**Tridecylamine**

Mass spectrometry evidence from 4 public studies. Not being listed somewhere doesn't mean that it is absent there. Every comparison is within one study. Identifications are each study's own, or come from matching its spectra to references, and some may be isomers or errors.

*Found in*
- head (Drosophila melanogaster) — 1 study
- cultured cells (Eggerthella lenta) — 1 study
- cultured cells (Fusobacterium nucleatum) — 1 study
- CD4+ T cells (Mus musculus) — 1 study
- feces (microbial community with Homo sapiens) — 1 study

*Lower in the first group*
- 48 h vs 6 h of growth in Gifu medium [anaerobic liquid cultures of Fusobacterium nucleatum (cells and medium)]: 3.4× (n=3)